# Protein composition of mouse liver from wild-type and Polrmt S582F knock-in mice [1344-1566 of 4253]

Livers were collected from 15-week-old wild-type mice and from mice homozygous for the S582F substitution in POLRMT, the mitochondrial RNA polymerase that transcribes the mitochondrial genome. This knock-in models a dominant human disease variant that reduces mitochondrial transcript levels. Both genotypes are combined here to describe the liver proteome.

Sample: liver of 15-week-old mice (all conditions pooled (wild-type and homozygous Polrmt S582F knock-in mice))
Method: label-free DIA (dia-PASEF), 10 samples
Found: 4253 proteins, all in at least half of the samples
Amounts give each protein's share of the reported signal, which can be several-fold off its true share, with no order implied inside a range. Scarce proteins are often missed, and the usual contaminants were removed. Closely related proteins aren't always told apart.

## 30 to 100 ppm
Acyl-coenzyme A amino acid N-acyltransferase 1 (Acnat1) [A2AKK5]; Acetyl-coenzyme A thioesterase (Acot12) [Q9DBK0]; Alpha-actinin-1 (Actn1) [Q7TPR4]; Alpha-centractin (Actr1a) [P61164]; Acylphosphatase-1 (Acyp1) [P56376]; All-trans-retinol dehydrogenase [NAD(+)] ADH4 (Adh4) [Q9QYY9]; Proteasomal ubiquitin receptor ADRM1 (Adrm1) [Q9JKV1]; Activator of 90 kDa heat shock protein ATPase homolog 1 (Ahsa1) [Q8BK64]; Activator of 90 kDa heat shock protein ATPase homolog 2 (Ahsa2) [Q8N9S3]; Aldo-keto reductase family 1 member C18 (Akr1c18) [Q8K023]; Aldehyde dehydrogenase family 16 member A1 (Aldh16a1) [Q571I9]; Aldehyde oxidase 1 (Aox1) [O54754]; AP-2 complex subunit mu (Ap2m1) [P84091]; AP-2 complex subunit sigma (Ap2s1) [P62743]; AP-3 complex subunit beta-1 (Ap3b1) [Q9Z1T1]; Apolipoprotein A-V (Apoa5) [Q8C7G5]; MICOS complex subunit Mic26 (Apoo) [Q9DCZ4]; ADP-ribosylation factor GTPase-activating protein 1 (Arfgap1) [Q9EPJ9]; Rho guanine nucleotide exchange factor 12 (Arhgef12) [Q8R4H2]; Actin-related protein 2/3 complex subunit 1A (Arpc1a) [Q9R0Q6]; Aspartyl/asparaginyl beta-hydroxylase (Asph) [Q8BSY0]; Ubiquitin-like-conjugating enzyme ATG3 (Atg3) [Q9CPX6]; Methylglutaconyl-CoA hydratase, mitochondrial (Auh) [Q9JLZ3]; Apoptosis regulator BAX (Bax) [Q07813]; Biglycan (Bgn) [P28653]; Bleomycin hydrolase (Blmh) [Q8R016]; Biliverdin reductase A (Blvra) [Q9CY64]; Complement C5 (C5) [P06684].
Complement component C8 gamma chain (C8g) [Q8VCG4]; Carbonic anhydrase 1 (Ca1) [P13634]; Calcyclin-binding protein (Cacybp) [Q9CXW3]; Calpain small subunit 1 (Capns1) [O88456]; Chromobox protein homolog 1 (Cbx1) [P83917]; CUGBP Elav-like family member 1 (Celf1) [P28659]; Complement factor H (Cfh) [P06909]; Cingulin (Cgn) [P59242]; Cysteine and histidine-rich domain-containing protein 1 (Chordc1) [Q9D1P4]; Cholinephosphotransferase 1 (Chpt1) [Q8C025]; CDGSH iron-sulfur domain-containing protein 3, mitochondrial (Cisd3) [B1AR13]; Creatine kinase B-type (Ckb) [Q04447]; Protein canopy homolog 3 (Cnpy3) [Q9DAU1]; Cytochrome c oxidase assembly factor 3 homolog, mitochondrial (Coa3) [Q9D2R6]; Cordon-bleu protein-like 1 (Cobll1) [Q3UMF0]; Coatomer subunit beta (Copb1) [Q9JIF7]; COP9 signalosome complex subunit 4 (Cops4) [O88544]; COP9 signalosome complex subunit 8 (Cops8) [Q8VBV7]; Ubiquinone biosynthesis O-methyltransferase, mitochondrial (Coq3) [Q8BMS4]; NADPH-dependent 3-demethoxyubiquinone 3-hydroxylase, mitochondrial (Coq7) [P97478]; Coronin-1B (Coro1b) [Q9WUM3]; Coronin-1C (Coro1c) [Q9WUM4]; Cytochrome c oxidase subunit 7C, mitochondrial (Cox7c) [P17665]; Copine-1 (Cpne1) [Q8C166]; Cysteine-rich protein 1 (Crip1) [P63254]; Lysosomal protective protein (Ctsa) [P16675]; Protein CutA (Cuta) [Q9CQ89]; 7-alpha-hydroxycholest-4-en-3-one 12-alpha-hydroxylase (Cyp8b1) [O88962].
CXXC motif containing zinc binding protein (Czib) [Q8BHG2]; Decorin (Dcn) [P28654]; m7GpppX diphosphatase (Dcps) [Q9DAR7]; Dynactin subunit 2 (Dctn2) [Q99KJ8]; Probable ATP-dependent RNA helicase DDX17 (Ddx17) [Q501J6]; ATP-dependent RNA helicase DDX3X (Ddx3x) [Q62167]; Desmin (Des) [P31001]; Dynamin-2 (Dnm2) [P39054]; Cytoplasmic dynein 1 heavy chain 1 (Dync1h1) [Q9JHU4]; Dynein light chain roadblock-type 1 (Dynlrb1) [P62627]; 3-beta-hydroxysteroid-Delta(8),Delta(7)-isomerase (Ebp) [P70245]; Early endosome antigen 1 (Eea1) [Q8BL66]; Eukaryotic translation initiation factor 2 subunit 2 (Eif2s2) [Q99L45]; Eukaryotic translation initiation factor 3 subunit H (Eif3h) [Q91WK2]; Eukaryotic translation initiation factor 3 subunit L (Eif3l) [Q8QZY1]; Eukaryotic initiation factor 4A-III (Eif4a3) [Q91VC3]; Eukaryotic translation initiation factor 4 gamma 1 (Eif4g1) [Q6NZJ6]; Eukaryotic translation initiation factor 5B (Eif5b) [Q05D44]; Glutamyl aminopeptidase (Enpep) [P16406]; Ethanolamine-phosphate phospho-lyase (Etnppl) [Q8BWU8]; Ferredoxin-2, mitochondrial (Fdx2) [Q9CPW2]; Fermitin family homolog 2 (Fermt2) [Q8CIB5]; Peptidyl-prolyl cis-trans isomerase FKBP5 (Fkbp5) [Q64378]; Peptidyl-prolyl cis-trans isomerase FKBP8 (Fkbp8) [O35465]; GRIP and coiled-coil domain-containing protein 2 (Gcc2) [Q8CHG3]; Stalled ribosome sensor GCN1 (Gcn1) [E9PVA8]; Elongation factor G, mitochondrial (Gfm1) [Q8K0D5]; Ganglioside GM2 activator (Gm2a) [Q60648].
Glycerol-3-phosphate dehydrogenase 1-like protein (Gpd1l) [Q3ULJ0]; Gasdermin-D (Gsdmd) [Q9D8T2]; Glutathione S-transferase A2 (Gsta2) [P10648]; Hydroxymethylglutaryl-CoA synthase, cytoplasmic (Hmgcs1) [Q8JZK9]; Histamine N-methyltransferase (Hnmt) [Q91VF2]; Heterogeneous nuclear ribonucleoprotein H2 (Hnrnph2) [P70333]; Heterogeneous nuclear ribonucleoprotein L-like (Hnrnpll) [Q921F4]; Basement membrane-specific heparan sulfate proteoglycan core protein (Hspg2) [Q05793]; Isocitrate dehydrogenase [NAD] subunit gamma 1, mitochondrial (Idh3g) [P70404]; Immunoglobulin-binding protein 1 (Igbp1) [Q61249]; Inosine-5'-monophosphate dehydrogenase 2 (Impdh2) [P24547]; Inhibitor of carbonic anhydrase (Inhca) [Q9DBD0]; Iron-sulfur cluster assembly enzyme ISCU (Iscu) [Q9D7P6]; Isochorismatase domain-containing protein 2B (Isoc2b) [Q9DCC7]; Integrin alpha-5 (Itga5) [P11688]; Inosine triphosphate pyrophosphatase (Itpa) [Q9D892]; Inositol 1,4,5-trisphosphate-gated calcium channel ITPR3 (Itpr3) [P70227]; KH domain-containing, RNA-binding, signal transduction-associated protein 1 (Khdrbs1) [Q60749]; Importin subunit alpha-4 (Kpna3) [O35344]; Lysosome-associated membrane glycoprotein 1 (Lamp1) [P11438]; Leucine--tRNA ligase, cytoplasmic (Lars1) [Q8BMJ2]; Lysocardiolipin acyltransferase 1 (Lclat1) [Q3UN02]; Galectin-1 (Lgals1) [P16045]; Vesicular integral-membrane protein VIP36 (Lman2) [Q9DBH5]; Lamin-B2 (Lmnb2) [P21619]; Lon protease homolog 2, peroxisomal (Lonp2) [Q9DBN5]; U6 snRNA-associated Sm-like protein LSm3 (Lsm3) [P62311]; U6 snRNA-associated Sm-like protein LSm7 (Lsm7) [Q9CQQ8].
Lipolysis-stimulated lipoprotein receptor (Lsr) [Q99KG5]; Cation-dependent mannose-6-phosphate receptor (M6pr) [P24668]; Beta-mannosidase (Manba) [Q8K2I4]; MAP7 domain-containing protein 1 (Map7d1) [A2AJI0]; S-adenosylmethionine synthase isoform type-2 (Mat2a) [Q3THS6]; Myoglobin (Mb) [P04247]; Muscleblind-like protein 2 (Mbnl2) [Q8C181]; Malignant T-cell-amplified sequence 1 (Mcts1) [Q9DB27]; Protein MEMO1 (Memo1) [Q91VH6]; Methionine aminopeptidase 1 (Metap1) [Q8BP48]; Molybdenum cofactor biosynthesis protein 1 (Mocs1) [Q5RKZ7]; Molybdopterin synthase sulfur carrier subunit (Mocs2) [Q9Z224]; Multiple PDZ domain protein (Mpdz) [Q8VBX6]; Large ribosomal subunit protein mL50 (Mrpl50) [Q8VDT9]; Large ribosomal subunit protein mL53 (Mrpl53) [Q9D1H8]; Small ribosomal subunit protein mS22 (Mrps22) [Q9CXW2]; Moesin (Msn) [P26041]; MYG1 exonuclease (Myg1) [Q9JK81]; Unconventional myosin-Ib (Myo1b) [P46735]; Nicotinamide phosphoribosyltransferase (Nampt) [Q99KQ4]; NADH dehydrogenase [ubiquinone] 1 alpha subcomplex subunit 1 (Ndufa1) [O35683]; NADH dehydrogenase [ubiquinone] 1 alpha subcomplex assembly factor 3 (Ndufaf3) [Q9JKL4]; NADH dehydrogenase [ubiquinone] 1 beta subcomplex subunit 11, mitochondrial (Ndufb11) [O09111]; NADH dehydrogenase [ubiquinone] 1 beta subcomplex subunit 8, mitochondrial (Ndufb8) [Q9D6J5]; NmrA-like family domain-containing protein 1 (Nmral1) [Q8K2T1]; BOS complex subunit NOMO1 (Nomo1) [Q6GQT9]; Dynamin-like GTPase OPA1, mitochondrial (Opa1) [P58281]; Alpha-1-acid glycoprotein 2 (Orm2) [P07361].
Ig alpha chain C region (P01878); Polyadenylate-binding protein 2 (Pabpn1) [Q8CCS6]; Protein kinase C and casein kinase II substrate protein 3 (Pacsin3) [Q99JB8]; Palladin (Palld) [Q9ET54]; Protein PALS2 (Pals2) [Q9JLB0]; Protein PBDC1 (Pbdc1) [Q9D0B6]; Pterin-4-alpha-carbinolamine dehydratase 2 (Pcbd2) [Q9CZL5]; Prenylcysteine oxidase 1 (Pcyox1) [Q9CQF9]; Peroxisomal biogenesis factor 19 (Pex19) [Q8VCI5]; Peroxisomal targeting signal 1 receptor (Pex5) [O09012]; ATP-dependent 6-phosphofructokinase, liver type (Pfkl) [P12382]; Glycerol-3-phosphate phosphatase (Pgp) [Q8CHP8]; Membrane-associated progesterone receptor component 2 (Pgrmc2) [Q80UU9]; Pleckstrin homology-like domain family A member 1 (Phlda1) [Q62392]; 14 kDa phosphohistidine phosphatase (Phpt1) [Q9DAK9]; Phytanoyl-CoA dioxygenase domain-containing protein 1 (Phyhd1) [Q9DB26]; Phosphatidylinositol transfer protein beta isoform (Pitpnb) [P53811]; Phospholipase B-like 1 (Plbd1) [Q8VCI0]; 5'-3' exonuclease PLD3 (Pld3) [O35405]; Perilipin-3 (Plin3) [Q9DBG5]; Plexin-B2 (Plxnb2) [B2RXS4]; Protein phosphatase 1A (Ppm1a) [P49443]; Serine/threonine-protein phosphatase PP1-alpha catalytic subunit (Ppp1ca) [P62137]; Prolargin (Prelp) [Q9JK53]; Vitamin K-dependent protein C (Proc) [P33587]; Hydroxyproline dehydrogenase (Prodh2) [Q8VCZ9]; Protein PRRC1 (Prrc1) [Q3UPH1]; UPF0598 protein C8orf82 homolog (Q8VE95).
Glutamine--tRNA ligase (Qars1) [Q8BML9]; Ras-related protein Rab-6A (Rab6a) [P35279]; Guanine nucleotide exchange factor MSS4 (Rabif) [Q91X96]; DNA repair protein RAD50 (Rad50) [P70388]; RNA-binding protein 14 (Rbm14) [Q8C2Q3]; RNA binding motif protein, X-linked-like-1 (Rbmxl1) [Q91VM5]; RNA-binding protein with multiple splicing (Rbpms) [Q9WVB0]; RNA-binding protein with multiple splicing 2 (Rbpms2) [Q8VC52]; Retinol dehydrogenase 11 (Rdh11) [Q9QYF1]; Oligoribonuclease, mitochondrial (Rexo2) [Q9D8S4]; Regulator of microtubule dynamics protein 3 (Rmdn3) [Q3UJU9]; Aminopeptidase B (Rnpep) [Q8VCT3]; Ribosome biogenesis regulatory protein homolog (Rrs1) [Q9CYH6]; RuvB-like 2 (Ruvbl2) [Q9WTM5]; Phosphatidylinositol-3-phosphatase SAC1 (Sacm1l) [Q9EP69]; Scavenger receptor class B member 1 (Scarb1) [Q61009]; Sec1 family domain-containing protein 1 (Scfd1) [Q8BRF7]; Protein transport protein Sec24A (Sec24a) [Q3U2P1]; Selenoprotein F (Selenof) [Q9ERR7]; Protein adenylyltransferase SelO, mitochondrial (Selenoo) [Q9DBC0]; Septin-11 (Septin11) [Q8C1B7]; Splicing factor 3B subunit 3 (Sf3b3) [Q921M3]; 14-3-3 protein sigma (Sfn) [O70456]; Sideroflexin-2 (Sfxn2) [Q925N2]; Sphingosine-1-phosphate lyase 1 (Sgpl1) [Q8R0X7]; U5 small nuclear ribonucleoprotein 200 kDa helicase (Snrnp200) [Q6P4T2]; Small nuclear ribonucleoprotein F (Snrpf) [P62307]; Sorbin and SH3 domain-containing protein 2 (Sorbs2) [Q3UTJ2].
Spectrin alpha chain, erythrocytic 1 (Spta1) [P08032]; Sorcin (Sri) [Q6P069]; Signal recognition particle 9 kDa protein (Srp9) [P49962]; Signal recognition particle receptor subunit beta (Srprb) [P47758]; Serine/arginine repetitive matrix protein 2 (Srrm2) [Q8BTI8]; Serine/arginine-rich splicing factor 2 (Srsf2) [Q62093]; Translocon-associated protein subunit gamma (Ssr3) [Q9DCF9]; Syntaxin-binding protein 3 (Stxbp3) [Q60770]; Translational activator of cytochrome c oxidase 1 (Taco1) [Q8K0Z7]; Transcription elongation factor A protein 1 (Tcea1) [P10711]; Nucleolysin TIAR (Tial1) [P70318]; Transmembrane emp24 domain-containing protein 4 (Tmed4) [Q8R1V4]; Transmembrane protein 19 (Tmem19) [Q91W52]; Tensin-1 (Tns1) [E9Q0S6]; Tumor protein D52 (Tpd52) [Q62393]; Tetratricopeptide repeat protein 39C (Ttc39c) [Q8VE09]; Thioredoxin, mitochondrial (Txn2) [P97493]; Thymidine phosphorylase (Tymp) [Q99N42]; Splicing factor U2AF 65 kDa subunit (U2af2) [P26369]; Ubiquitin-associated domain-containing protein 1 (Ubac1) [Q8VDI7]; NEDD8-conjugating enzyme Ubc12 (Ube2m) [P61082]; E3 UFM1-protein ligase 1 (Ufl1) [Q8CCJ3]; Prefoldin subunit 3 (Vbp1) [P61759]; Vacuolar protein sorting-associated protein 4B (Vps4b) [P46467]; Methylosome protein WDR77 (Wdr77) [Q99J09]; 14-3-3 protein beta/alpha (Ywhab) [Q9CQV8]; 14-3-3 protein eta (Ywhah) [P68510].